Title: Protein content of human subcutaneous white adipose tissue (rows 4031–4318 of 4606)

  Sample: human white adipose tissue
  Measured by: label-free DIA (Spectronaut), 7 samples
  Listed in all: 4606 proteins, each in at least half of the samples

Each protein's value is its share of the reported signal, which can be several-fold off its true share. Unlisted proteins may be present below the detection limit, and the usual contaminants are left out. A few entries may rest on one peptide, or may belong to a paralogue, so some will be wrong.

{"gene": "NCBP1", "name": "Nuclear cap-binding protein subunit 1", "amount (ppm)": 9.2}
{"gene": "NSUN2", "name": "RNA cytosine C(5)-methyltransferase NSUN2", "amount (ppm)": 9.2}
{"gene": "TRAFD1", "name": "TRAF-type zinc finger domain-containing protein 1", "amount (ppm)": 9.2}
{"gene": "OARD1", "name": "ADP-ribose glycohydrolase OARD1", "amount (ppm)": 9.2}
{"gene": "NUDCD3", "name": "NudC domain-containing protein 3", "amount (ppm)": 9.2}
{"gene": "PDK4", "name": "[Pyruvate dehydrogenase (acetyl-transferring)] kinase isozyme 4, mitochondrial", "amount (ppm)": 9.2}
{"gene": "PPM1G", "name": "Protein phosphatase 1G", "amount (ppm)": 9.2}
{"gene": "NAA50", "name": "N-alpha-acetyltransferase 50", "amount (ppm)": 9.2}
{"gene": "USP19", "name": "Ubiquitin carboxyl-terminal hydrolase 19", "amount (ppm)": 9.1}
{"gene": "NADK2", "name": "NAD kinase 2, mitochondrial", "amount (ppm)": 9.1}
{"gene": "AP5M1", "name": "AP-5 complex subunit mu-1", "amount (ppm)": 9.1}
{"gene": "MIF4GD", "name": "MIF4G domain-containing protein", "amount (ppm)": 9.1}
{"gene": "RDH10", "name": "Retinol dehydrogenase 10", "amount (ppm)": 9.1}
{"gene": "MTMR9", "name": "Myotubularin-related protein 9", "amount (ppm)": 9.1}
{"gene": "RABL6", "name": "Rab-like protein 6", "amount (ppm)": 9.1}
{"gene": "NDUFA11", "name": "NADH dehydrogenase [ubiquinone] 1 alpha subcomplex subunit 11", "amount (ppm)": 9.1}
{"gene": "UPF2", "name": "Regulator of nonsense transcripts 2", "amount (ppm)": 9.1}
{"gene": "MYD88", "name": "Myeloid differentiation primary response protein MyD88", "amount (ppm)": 9.1}
{"gene": "APBB2", "name": "Amyloid beta precursor protein binding family B member 2", "amount (ppm)": 9.1}
{"gene": "PPP2R5E", "name": "Serine/threonine-protein phosphatase 2A 56 kDa regulatory subunit epsilon isoform", "amount (ppm)": 9.1}
{"gene": "BIRC6", "name": "Dual E2 ubiquitin-conjugating enzyme/E3 ubiquitin-protein ligase BIRC6", "amount (ppm)": 9.1}
{"gene": "PSPC1", "name": "Paraspeckle component 1", "amount (ppm)": 9.1}
{"gene": "NOP2", "name": "28S rRNA (cytosine(4447)-C(5))-methyltransferase", "amount (ppm)": 9.1}
{"gene": "C5", "name": "Complement C5", "amount (ppm)": 9}
{"gene": "GTPBP1", "name": "GTP-binding protein 1", "amount (ppm)": 9}
{"gene": "ERG28", "name": "Ergosterol biosynthetic protein 28 homolog", "amount (ppm)": 9}
{"gene": "FKBP15", "name": "FK506-binding protein 15", "amount (ppm)": 9}
{"gene": "ECSCR", "name": "Endothelial cell-specific chemotaxis regulator", "amount (ppm)": 9}
{"gene": "DHX29", "name": "ATP-dependent RNA helicase DHX29", "amount (ppm)": 9}
{"gene": "HAX1", "name": "HCLS1-associated protein X-1", "amount (ppm)": 9}
{"gene": "SZRD1", "name": "SUZ RNA-binding domain-containing", "amount (ppm)": 9}
{"gene": "TP53RK", "name": "EKC/KEOPS complex subunit TP53RK", "amount (ppm)": 9}
{"gene": "PPFIA1", "name": "Liprin-alpha-1", "amount (ppm)": 9}
{"gene": "SEC61A2", "name": "Protein transport protein Sec61 subunit alpha isoform 2", "amount (ppm)": 8.9}
{"gene": "COMMD9", "name": "COMM domain-containing protein 9", "amount (ppm)": 8.9}
{"gene": "MRPL48", "name": "Large ribosomal subunit protein mL48", "amount (ppm)": 8.9}
{"gene": "CSTF2", "name": "Cleavage stimulation factor subunit 2", "amount (ppm)": 8.9}
{"gene": "VPS51", "name": "Vacuolar protein sorting-associated protein 51 homolog", "amount (ppm)": 8.9}
{"gene": "NTAN1", "name": "Protein N-terminal asparagine amidohydrolase", "amount (ppm)": 8.9}
{"gene": "YME1L1", "name": "ATP-dependent zinc metalloprotease YME1L1", "amount (ppm)": 8.9}
{"gene": "ANAPC1", "name": "Anaphase-promoting complex subunit 1", "amount (ppm)": 8.9}
{"gene": "LAMP2", "name": "Lysosome-associated membrane glycoprotein 2", "amount (ppm)": 8.9}
{"gene": "AMOTL2", "name": "Angiomotin-like protein 2", "amount (ppm)": 8.9}
{"gene": "CIAO3", "name": "Cytosolic iron-sulfur assembly component 3", "amount (ppm)": 8.8}
{"gene": "ITPRIPL2", "name": "Inositol 1,4,5-trisphosphate receptor-interacting protein-like 2", "amount (ppm)": 8.8}
{"gene": "UBQLN2", "name": "Ubiquilin-2", "amount (ppm)": 8.8}
{"gene": "ZPR1", "name": "Zinc finger protein ZPR1", "amount (ppm)": 8.8}
{"gene": "CRADD", "name": "Death domain-containing protein CRADD", "amount (ppm)": 8.8}
{"gene": "BSDC1", "name": "BSD domain-containing protein 1", "amount (ppm)": 8.7}
{"gene": "PTPRJ", "name": "Receptor-type tyrosine-protein phosphatase eta", "amount (ppm)": 8.7}
{"gene": "CYP51A1", "name": "Lanosterol 14-alpha demethylase", "amount (ppm)": 8.7}
{"gene": "SIRT5", "name": "NAD-dependent protein deacylase sirtuin-5, mitochondrial", "amount (ppm)": 8.7}
{"gene": "WDR5", "name": "WD repeat-containing protein 5", "amount (ppm)": 8.7}
{"gene": "ATG12", "name": "Ubiquitin-like protein ATG12", "amount (ppm)": 8.6}
{"gene": "COMMD2", "name": "COMM domain-containing protein 2", "amount (ppm)": 8.6}
{"gene": "UQCC1", "name": "Ubiquinol-cytochrome c reductase complex assembly factor 1", "amount (ppm)": 8.6}
{"gene": "PHYHD1", "name": "Phytanoyl-CoA dioxygenase domain-containing protein 1", "amount (ppm)": 8.6}
{"gene": "CMTR1", "name": "Cap-specific mRNA (nucleoside-2'-O-)-methyltransferase 1", "amount (ppm)": 8.6}
{"gene": "OXLD1", "name": "Oxidoreductase-like domain-containing protein 1", "amount (ppm)": 8.6}
{"gene": "CLASP1", "name": "CLIP-associating protein 1", "amount (ppm)": 8.5}
{"gene": "GPT2", "name": "Alanine aminotransferase 2", "amount (ppm)": 8.5}
{"gene": "SPAG7", "name": "Sperm-associated antigen 7", "amount (ppm)": 8.5}
{"gene": "ZC3HC1", "name": "Zinc finger C3HC-type protein 1", "amount (ppm)": 8.5}
{"gene": "LTBP3", "name": "Latent-transforming growth factor beta-binding protein 3", "amount (ppm)": 8.5}
{"gene": "PDK3", "name": "[Pyruvate dehydrogenase (acetyl-transferring)] kinase isozyme 3, mitochondrial", "amount (ppm)": 8.5}
{"gene": "C2CD2L", "name": "Phospholipid transfer protein C2CD2L", "amount (ppm)": 8.5}
{"gene": "PLEKHA5", "name": "Pleckstrin homology domain-containing family A member 5", "amount (ppm)": 8.5}
{"gene": "PAXX", "name": "Protein PAXX", "amount (ppm)": 8.5}
{"gene": "MARK2", "name": "Serine/threonine-protein kinase MARK2", "amount (ppm)": 8.5}
{"gene": "MOCS1", "name": "Molybdenum cofactor biosynthesis protein 1", "amount (ppm)": 8.5}
{"gene": "GYPA", "name": "Glycophorin-A", "amount (ppm)": 8.4}
{"gene": "NAA10", "name": "N-alpha-acetyltransferase 10", "amount (ppm)": 8.4}
{"gene": "BTN2A1", "name": "Butyrophilin subfamily 2 member A1", "amount (ppm)": 8.4}
{"gene": "NUP35", "name": "Nucleoporin NUP35", "amount (ppm)": 8.4}
{"gene": "MAGED2", "name": "Melanoma-associated antigen D2", "amount (ppm)": 8.4}
{"gene": "SMARCA2", "name": "SWI/SNF-related matrix-associated actin-dependent regulator of chromatin subfamily A member 2", "amount (ppm)": 8.4}
{"gene": "FGD5", "name": "FYVE, RhoGEF and PH domain-containing protein 5", "amount (ppm)": 8.4}
{"gene": "ABCA1", "name": "Phospholipid-transporting ATPase ABCA1", "amount (ppm)": 8.4}
{"gene": "RABL2A/RABL2B", "name": "Rab-like protein 2A", "amount (ppm)": 8.4}
{"gene": "MTREX", "name": "Exosome RNA helicase MTR4", "amount (ppm)": 8.4}
{"gene": "SLC12A2", "name": "Solute carrier family 12 member 2", "amount (ppm)": 8.4}
{"gene": "PARP14", "name": "Protein mono-ADP-ribosyltransferase PARP14", "amount (ppm)": 8.3}
{"gene": "CHMP6", "name": "Charged multivesicular body protein 6", "amount (ppm)": 8.3}
{"gene": "PPP2R1B", "name": "Serine/threonine-protein phosphatase 2A 65 kDa regulatory subunit A beta isoform", "amount (ppm)": 8.3}
{"gene": "PDS5B", "name": "Sister chromatid cohesion protein PDS5 homolog B", "amount (ppm)": 8.3}
{"gene": "TMEM231", "name": "Transmembrane protein 231", "amount (ppm)": 8.3}
{"gene": "TAOK1", "name": "Serine/threonine-protein kinase TAO1", "amount (ppm)": 8.3}
{"gene": "PTEN", "name": "Phosphatidylinositol 3,4,5-trisphosphate 3-phosphatase and dual-specificity protein phosphatase PTEN", "amount (ppm)": 8.3}
{"gene": "MCF2L", "name": "Guanine nucleotide exchange factor DBS", "amount (ppm)": 8.3}
{"gene": "ARFGAP1", "name": "ADP-ribosylation factor GTPase-activating protein 1", "amount (ppm)": 8.3}
{"gene": "MRPL1", "name": "Large ribosomal subunit protein uL1m", "amount (ppm)": 8.3}
{"gene": "PXMP2", "name": "Peroxisomal membrane protein 2", "amount (ppm)": 8.2}
{"gene": "HGF", "name": "Hepatocyte growth factor", "amount (ppm)": 8.2}
{"gene": "BRCC3", "name": "Lys-63-specific deubiquitinase BRCC36", "amount (ppm)": 8.2}
{"gene": "DNAJC17", "name": "DnaJ homolog subfamily C member 17", "amount (ppm)": 8.2}
{"gene": "MTMR3", "name": "Phosphatidylinositol-3,5-bisphosphate 3-phosphatase MTMR3", "amount (ppm)": 8.2}
{"gene": "IDUA", "name": "Alpha-L-iduronidase", "amount (ppm)": 8.2}
{"gene": "CCDC69", "name": "Coiled-coil domain-containing protein 69", "amount (ppm)": 8.2}
{"gene": "LILRB5", "name": "Leukocyte immunoglobulin-like receptor subfamily B member 5", "amount (ppm)": 8.2}
{"gene": "ERBIN", "name": "Erbin", "amount (ppm)": 8.2}
{"gene": "GDPGP1", "name": "GDP-D-glucose phosphorylase 1", "amount (ppm)": 8.2}
{"gene": "ALG6", "name": "Dolichyl pyrophosphate Man9GlcNAc2 alpha-1,3-glucosyltransferase", "amount (ppm)": 8.2}
{"gene": "ANTXR1", "name": "Anthrax toxin receptor 1", "amount (ppm)": 8.2}
{"gene": "TMEM63B", "name": "Mechanosensitive cation channel TMEM63B", "amount (ppm)": 8.2}
{"gene": "MID1", "name": "E3 ubiquitin-protein ligase Midline-1", "amount (ppm)": 8.2}
{"gene": "DAPK2", "name": "Death-associated protein kinase 2", "amount (ppm)": 8.2}
{"gene": "PTPN9", "name": "Tyrosine-protein phosphatase non-receptor type 9", "amount (ppm)": 8.1}
{"gene": "FAM8A1", "name": "Protein FAM8A1", "amount (ppm)": 8.1}
{"gene": "PPP1R9B", "name": "Neurabin-2", "amount (ppm)": 8.1}
{"gene": "GALNS", "name": "N-acetylgalactosamine-6-sulfatase", "amount (ppm)": 8.1}
{"gene": "EPHA2", "name": "Ephrin type-A receptor 2", "amount (ppm)": 8.1}
{"gene": "OGT", "name": "UDP-N-acetylglucosamine--peptide N-acetylglucosaminyltransferase 110 kDa subunit", "amount (ppm)": 8.1}
{"gene": "TNFAIP8", "name": "Tumor necrosis factor alpha-induced protein 8", "amount (ppm)": 8.1}
{"gene": "MRPL15", "name": "Large ribosomal subunit protein uL15m", "amount (ppm)": 8.1}
{"gene": "DNM1", "name": "Dynamin-1", "amount (ppm)": 8.1}
{"gene": "MIA2", "name": "Melanoma inhibitory activity protein 2", "amount (ppm)": 8.1}
{"gene": "POLR2G", "name": "DNA-directed RNA polymerase II subunit RPB7", "amount (ppm)": 8}
{"gene": "ANKLE2", "name": "Ankyrin repeat and LEM domain-containing protein 2", "amount (ppm)": 8}
{"gene": "SPART", "name": "Spartin", "amount (ppm)": 8}
{"gene": "AP3S1", "name": "AP-3 complex subunit sigma-1", "amount (ppm)": 8}
{"gene": "SNX8", "name": "Sorting nexin-8", "amount (ppm)": 8}
{"gene": "DOCK1", "name": "Dedicator of cytokinesis protein 1", "amount (ppm)": 8}
{"gene": "SLC4A4", "name": "Electrogenic sodium bicarbonate cotransporter 1", "amount (ppm)": 8}
{"gene": "PPP6R2", "name": "Serine/threonine-protein phosphatase 6 regulatory subunit 2", "amount (ppm)": 8}
{"gene": "TBC1D23", "name": "TBC1 domain family member 23", "amount (ppm)": 8}
{"gene": "BID", "name": "BH3-interacting domain death agonist", "amount (ppm)": 8}
{"gene": "AGFG2", "name": "Arf-GAP domain and FG repeat-containing protein 2", "amount (ppm)": 7.9}
{"gene": "GPC4", "name": "Glypican-4", "amount (ppm)": 7.9}
{"gene": "ABHD6", "name": "Monoacylglycerol lipase ABHD6", "amount (ppm)": 7.9}
{"gene": "FSHR", "name": "Follicle-stimulating hormone receptor", "amount (ppm)": 7.9}
{"gene": "EDNRA", "name": "Endothelin-1 receptor", "amount (ppm)": 7.9}
{"gene": "SCPEP1", "name": "Retinoid-inducible serine carboxypeptidase", "amount (ppm)": 7.9}
{"gene": "TTC21B", "name": "Tetratricopeptide repeat protein 21B", "amount (ppm)": 7.9}
{"gene": "COG4", "name": "Conserved oligomeric Golgi complex subunit 4", "amount (ppm)": 7.9}
{"gene": "PPP2R5C", "name": "Serine/threonine-protein phosphatase 2A 56 kDa regulatory subunit gamma isoform", "amount (ppm)": 7.9}
{"gene": "GABARAP", "name": "Gamma-aminobutyric acid receptor-associated protein", "amount (ppm)": 7.9}
{"gene": "NEDD1", "name": "Protein NEDD1", "amount (ppm)": 7.8}
{"gene": "NUP188", "name": "Nucleoporin NUP188", "amount (ppm)": 7.8}
{"gene": "EIF2B2", "name": "Translation initiation factor eIF2B subunit beta", "amount (ppm)": 7.8}
{"gene": "SLC30A9", "name": "Proton-coupled zinc antiporter SLC30A9, mitochondrial", "amount (ppm)": 7.8}
{"gene": "FLYWCH2", "name": "FLYWCH family member 2", "amount (ppm)": 7.8}
{"gene": "FABP3", "name": "Fatty acid-binding protein, heart", "amount (ppm)": 7.8}
{"gene": "CHERP", "name": "Calcium homeostasis endoplasmic reticulum protein", "amount (ppm)": 7.8}
{"gene": "WDR48", "name": "WD repeat-containing protein 48", "amount (ppm)": 7.8}
{"gene": "GOLGA1", "name": "Golgin subfamily A member 1", "amount (ppm)": 7.8}
{"gene": "SMAD2", "name": "Mothers against decapentaplegic homolog 2", "amount (ppm)": 7.8}
{"gene": "H3C15", "name": "Histone H3.2", "amount (ppm)": 7.8}
{"gene": "MANBAL", "name": "Protein MANBAL", "amount (ppm)": 7.8}
{"gene": "VPS53", "name": "Vacuolar protein sorting-associated protein 53 homolog", "amount (ppm)": 7.7}
{"gene": "CCDC80", "name": "Coiled-coil domain-containing protein 80", "amount (ppm)": 7.7}
{"gene": "MTIF3", "name": "Translation initiation factor IF-3, mitochondrial", "amount (ppm)": 7.7}
{"gene": "GAK", "name": "Cyclin-G-associated kinase", "amount (ppm)": 7.7}
{"gene": "TMCO4", "name": "Transmembrane and coiled-coil domain-containing protein 4", "amount (ppm)": 7.7}
{"gene": "RILPL1", "name": "RILP-like protein 1", "amount (ppm)": 7.7}
{"gene": "LRCH4", "name": "Leucine-rich repeat and calponin homology domain-containing protein 4", "amount (ppm)": 7.7}
{"gene": "MICU1", "name": "Calcium uptake protein 1, mitochondrial", "amount (ppm)": 7.7}
{"gene": "CHMP2B", "name": "Charged multivesicular body protein 2b", "amount (ppm)": 7.6}
{"gene": "PPP4R1", "name": "Serine/threonine-protein phosphatase 4 regulatory subunit 1", "amount (ppm)": 7.6}
{"gene": "FAM210A", "name": "Protein FAM210A", "amount (ppm)": 7.6}
{"gene": "MIEF1", "name": "Mitochondrial dynamics protein MIEF1", "amount (ppm)": 7.6}
{"gene": "AKAP1", "name": "A-kinase anchor protein 1, mitochondrial", "amount (ppm)": 7.6}
{"gene": "HTATSF1", "name": "17S U2 SnRNP complex component HTATSF1", "amount (ppm)": 7.6}
{"gene": "NMI", "name": "N-myc-interactor", "amount (ppm)": 7.6}
{"gene": "PRORP", "name": "Mitochondrial ribonuclease P catalytic subunit", "amount (ppm)": 7.5}
{"gene": "ZFAND1", "name": "AN1-type zinc finger protein 1", "amount (ppm)": 7.5}
{"gene": "ERLIN1", "name": "Erlin-1", "amount (ppm)": 7.5}
{"gene": "GALE", "name": "UDP-glucose 4-epimerase", "amount (ppm)": 7.5}
{"gene": "SDCBP", "name": "Syntenin-1", "amount (ppm)": 7.5}
{"gene": "HSDL1", "name": "Inactive hydroxysteroid dehydrogenase-like protein 1", "amount (ppm)": 7.5}
{"gene": "VMA22", "name": "Vacuolar ATPase assembly protein VMA22", "amount (ppm)": 7.5}
{"gene": "GOPC", "name": "Golgi-associated PDZ and coiled-coil motif-containing protein", "amount (ppm)": 7.5}
{"gene": "ZMAT2", "name": "Zinc finger matrin-type protein 2", "amount (ppm)": 7.5}
{"gene": "MT-ND4", "name": "NADH-ubiquinone oxidoreductase chain 4", "amount (ppm)": 7.5}
{"gene": "LMBRD1", "name": "Lysosomal cobalamin transport escort protein LMBD1", "amount (ppm)": 7.4}
{"gene": "DPP9", "name": "Dipeptidyl peptidase 9", "amount (ppm)": 7.4}
{"gene": "NME6", "name": "Nucleoside diphosphate kinase 6", "amount (ppm)": 7.4}
{"gene": "UBE3A", "name": "Ubiquitin-protein ligase E3A", "amount (ppm)": 7.4}
{"gene": "THOC2", "name": "THO complex subunit 2", "amount (ppm)": 7.4}
{"gene": "PUDP", "name": "Pseudouridine-5'-phosphatase", "amount (ppm)": 7.4}
{"gene": "AFG2B", "name": "ATPase family gene 2 protein homolog B", "amount (ppm)": 7.4}
{"gene": "TRIO", "name": "Triple functional domain protein", "amount (ppm)": 7.4}
{"gene": "MT2A", "name": "Metallothionein-2", "amount (ppm)": 7.4}
{"gene": "MPC1", "name": "Mitochondrial pyruvate carrier 1", "amount (ppm)": 7.4}
{"gene": "FKBP10", "name": "Peptidyl-prolyl cis-trans isomerase FKBP10", "amount (ppm)": 7.3}
{"gene": "RPAP3", "name": "RNA polymerase II-associated protein 3", "amount (ppm)": 7.3}
{"gene": "BNIP2", "name": "BCL2/adenovirus E1B 19 kDa protein-interacting protein 2", "amount (ppm)": 7.3}
{"gene": "DNAJC7", "name": "DnaJ homolog subfamily C member 7", "amount (ppm)": 7.3}
{"gene": "ILKAP", "name": "Integrin-linked kinase-associated serine/threonine phosphatase 2C", "amount (ppm)": 7.3}
{"gene": "CDK9", "name": "Cyclin-dependent kinase 9", "amount (ppm)": 7.3}
{"gene": "S1PR1", "name": "Sphingosine 1-phosphate receptor 1", "amount (ppm)": 7.3}
{"gene": "XPNPEP3", "name": "Xaa-Pro aminopeptidase 3", "amount (ppm)": 7.3}
{"gene": "SDF4", "name": "45 kDa calcium-binding protein", "amount (ppm)": 7.3}
{"gene": "EFL1", "name": "Elongation factor-like GTPase 1", "amount (ppm)": 7.3}
{"gene": "HSPA14", "name": "Heat shock 70 kDa protein 14", "amount (ppm)": 7.3}
{"gene": "PRPF3", "name": "U4/U6 small nuclear ribonucleoprotein Prp3", "amount (ppm)": 7.3}
{"gene": "ACYP1", "name": "Acylphosphatase-1", "amount (ppm)": 7.3}
{"gene": "LUC7L3", "name": "Luc7-like protein 3", "amount (ppm)": 7.3}
{"gene": "MRPS26", "name": "Small ribosomal subunit protein mS26", "amount (ppm)": 7.2}
{"gene": "CRABP2", "name": "Cellular retinoic acid-binding protein 2", "amount (ppm)": 7.2}
{"gene": "TMED8", "name": "Protein TMED8", "amount (ppm)": 7.2}
{"gene": "EEF2K", "name": "Eukaryotic elongation factor 2 kinase", "amount (ppm)": 7.2}
{"gene": "EFNB1", "name": "Ephrin-B1", "amount (ppm)": 7.2}
{"gene": "RAB4A", "name": "Ras-related protein Rab-4A", "amount (ppm)": 7.2}
{"gene": "ACBD6", "name": "Acyl-CoA-binding domain-containing protein 6", "amount (ppm)": 7.2}
{"gene": "CLIP2", "name": "CAP-Gly domain-containing linker protein 2", "amount (ppm)": 7.1}
{"gene": "IK", "name": "Protein Red", "amount (ppm)": 7.1}
{"gene": "TRAPPC8", "name": "Trafficking protein particle complex subunit 8", "amount (ppm)": 7.1}
{"gene": "LARS2", "name": "Leucine--tRNA ligase, mitochondrial", "amount (ppm)": 7.1}
{"gene": "VASN", "name": "Vasorin", "amount (ppm)": 7.1}
{"gene": "PCOLCE", "name": "Procollagen C-endopeptidase enhancer 1", "amount (ppm)": 7.1}
{"gene": "WDR13", "name": "WD repeat-containing protein 13", "amount (ppm)": 7.1}
{"gene": "COG1", "name": "Conserved oligomeric Golgi complex subunit 1", "amount (ppm)": 7.1}
{"gene": "MARK1", "name": "Serine/threonine-protein kinase MARK1", "amount (ppm)": 7.1}
{"gene": "MSR1", "name": "Macrophage scavenger receptor types I and II", "amount (ppm)": 7}
{"gene": "VIRMA", "name": "Protein virilizer homolog", "amount (ppm)": 7}
{"gene": "SF1", "name": "Splicing factor 1", "amount (ppm)": 7}
{"gene": "BRAT1", "name": "Integrator complex assembly factor BRAT1", "amount (ppm)": 7}
{"gene": "CRIM1", "name": "Cysteine-rich motor neuron 1 protein", "amount (ppm)": 7}
{"gene": "NUP43", "name": "Nucleoporin Nup43", "amount (ppm)": 7}
{"gene": "CAMK2G", "name": "Calcium/calmodulin-dependent protein kinase type II subunit gamma", "amount (ppm)": 7}
{"gene": "LMBRD2", "name": "G-protein coupled receptor-associated protein LMBRD2", "amount (ppm)": 7}
{"gene": "TRAPPC12", "name": "Trafficking protein particle complex subunit 12", "amount (ppm)": 6.9}
{"gene": "RHOQ", "name": "Rho-related GTP-binding protein RhoQ", "amount (ppm)": 6.9}
{"gene": "GCC1", "name": "GRIP and coiled-coil domain-containing protein 1", "amount (ppm)": 6.9}
{"gene": "ARL6IP4", "name": "ADP-ribosylation factor-like protein 6-interacting protein 4", "amount (ppm)": 6.9}
{"gene": "NEDD4", "name": "E3 ubiquitin-protein ligase NEDD4", "amount (ppm)": 6.8}
{"gene": "MICU3", "name": "Calcium uptake protein 3, mitochondrial", "amount (ppm)": 6.8}
{"gene": "PELP1", "name": "Proline-, glutamic acid- and leucine-rich protein 1", "amount (ppm)": 6.8}
{"gene": "ARMCX6", "name": "Protein ARMCX6", "amount (ppm)": 6.8}
{"gene": "RRM2B", "name": "Ribonucleoside-diphosphate reductase subunit M2 B", "amount (ppm)": 6.8}
{"gene": "ARFGEF2", "name": "Brefeldin A-inhibited guanine nucleotide-exchange protein 2", "amount (ppm)": 6.8}
{"gene": "NGFR", "name": "Tumor necrosis factor receptor superfamily member 16", "amount (ppm)": 6.8}
{"gene": "YIF1A", "name": "Protein YIF1A", "amount (ppm)": 6.8}
{"gene": "SMIM7", "name": "Small integral membrane protein 7", "amount (ppm)": 6.8}
{"gene": "MYCBP2", "name": "E3 ubiquitin-protein ligase MYCBP2", "amount (ppm)": 6.8}
{"gene": "PEX11B", "name": "Peroxisomal membrane protein 11B", "amount (ppm)": 6.8}
{"gene": "AGA", "name": "N(4)-(beta-N-acetylglucosaminyl)-L-asparaginase", "amount (ppm)": 6.7}
{"gene": "HYPK", "name": "Huntingtin-interacting protein K", "amount (ppm)": 6.7}
{"gene": "YTHDF1", "name": "YTH domain-containing family protein 1", "amount (ppm)": 6.7}
{"gene": "ASCC3", "name": "Activating signal cointegrator 1 complex subunit 3", "amount (ppm)": 6.7}
{"gene": "CRYBG3", "name": "Very large A-kinase anchor protein", "amount (ppm)": 6.7}
{"gene": "ZNF512", "name": "Zinc finger protein 512", "amount (ppm)": 6.6}
{"gene": "PCNP", "name": "PEST proteolytic signal-containing nuclear protein", "amount (ppm)": 6.6}
{"gene": "F9", "name": "Coagulation factor IX", "amount (ppm)": 6.6}
{"gene": "ITSN2", "name": "Intersectin-2", "amount (ppm)": 6.6}
{"gene": "PALS1", "name": "Protein PALS1", "amount (ppm)": 6.6}
{"gene": "GOLIM4", "name": "Golgi integral membrane protein 4", "amount (ppm)": 6.6}
{"gene": "ZFPL1", "name": "Zinc finger protein-like 1", "amount (ppm)": 6.6}
{"gene": "CRELD2", "name": "Protein disulfide isomerase CRELD2", "amount (ppm)": 6.6}
{"gene": "BRIX1", "name": "Ribosome biogenesis protein BRX1 homolog", "amount (ppm)": 6.6}
{"gene": "MRPL42", "name": "Large ribosomal subunit protein mL42", "amount (ppm)": 6.5}
{"gene": "SLC7A6", "name": "Y+L amino acid transporter 2", "amount (ppm)": 6.5}
{"gene": "TPMT", "name": "Thiopurine S-methyltransferase", "amount (ppm)": 6.5}
{"gene": "TBRG4", "name": "FAST kinase domain-containing protein 4", "amount (ppm)": 6.5}
{"gene": "IFNGR1", "name": "Interferon gamma receptor 1", "amount (ppm)": 6.5}
{"gene": "TMEM119", "name": "Transmembrane protein 119", "amount (ppm)": 6.5}
{"gene": "CBFB", "name": "Core-binding factor subunit beta", "amount (ppm)": 6.4}
{"gene": "NOLC1", "name": "Nucleolar and coiled-body phosphoprotein 1", "amount (ppm)": 6.4}
{"gene": "SDF2L1", "name": "Stromal cell-derived factor 2-like protein 1", "amount (ppm)": 6.4}
{"gene": "ANKRD17", "name": "Ankyrin repeat domain-containing protein 17", "amount (ppm)": 6.4}
{"gene": "RAPH1", "name": "Ras-associated and pleckstrin homology domains-containing protein 1", "amount (ppm)": 6.4}
{"gene": "CARD19", "name": "Caspase recruitment domain-containing protein 19", "amount (ppm)": 6.4}
{"gene": "MLF2", "name": "Myeloid leukemia factor 2", "amount (ppm)": 6.4}
{"gene": "NUFIP2", "name": "FMR1-interacting protein NUFIP2", "amount (ppm)": 6.4}
{"gene": "MRPS18A", "name": "Large ribosomal subunit protein mL66", "amount (ppm)": 6.4}
{"gene": "BORCS6", "name": "BLOC-1-related complex subunit 6", "amount (ppm)": 6.4}
{"gene": "PPP2R5D", "name": "Serine/threonine-protein phosphatase 2A 56 kDa regulatory subunit delta isoform", "amount (ppm)": 6.4}
{"gene": "PIK3CA", "name": "Phosphatidylinositol 4,5-bisphosphate 3-kinase catalytic subunit alpha isoform", "amount (ppm)": 6.4}
{"gene": "BLTP3A", "name": "Bridge-like lipid transfer protein family member 3A", "amount (ppm)": 6.3}
{"gene": "SAP30BP", "name": "SAP30-binding protein", "amount (ppm)": 6.3}
{"gene": "GNL3", "name": "Guanine nucleotide-binding protein-like 3", "amount (ppm)": 6.3}
{"gene": "BICD2", "name": "Protein bicaudal D homolog 2", "amount (ppm)": 6.3}
{"gene": "GK", "name": "Glycerol kinase", "amount (ppm)": 6.3}
{"gene": "DCAF11", "name": "DDB1- and CUL4-associated factor 11", "amount (ppm)": 6.3}
{"gene": "WBP11", "name": "WW domain-binding protein 11", "amount (ppm)": 6.3}
{"gene": "CTNNBL1", "name": "Beta-catenin-like protein 1", "amount (ppm)": 6.2}
{"gene": "DCP1A", "name": "mRNA-decapping enzyme 1A", "amount (ppm)": 6.2}
{"gene": "CASP3", "name": "Caspase-3", "amount (ppm)": 6.2}
{"gene": "IRF2BP2", "name": "Interferon regulatory factor 2-binding protein 2", "amount (ppm)": 6.2}
{"gene": "ARMCX2", "name": "Armadillo repeat-containing X-linked protein 2", "amount (ppm)": 6.2}
{"gene": "FIP1L1", "name": "Pre-mRNA 3'-end-processing factor FIP1", "amount (ppm)": 6.2}
{"gene": "TCP11L1", "name": "T-complex protein 11-like protein 1", "amount (ppm)": 6.2}
{"gene": "MRM3", "name": "rRNA methyltransferase 3, mitochondrial", "amount (ppm)": 6.2}
{"gene": "PCYOX1L", "name": "Prenylcysteine oxidase 1-like", "amount (ppm)": 6.2}
{"gene": "MRPS25", "name": "Small ribosomal subunit protein mS25", "amount (ppm)": 6.2}
{"gene": "PPP3CC", "name": "Serine/threonine-protein phosphatase 2B catalytic subunit gamma isoform", "amount (ppm)": 6.2}
{"gene": "MRPS30", "name": "Large ribosomal subunit protein mL65", "amount (ppm)": 6.2}
{"gene": "SNW1", "name": "SNW domain-containing protein 1", "amount (ppm)": 6.2}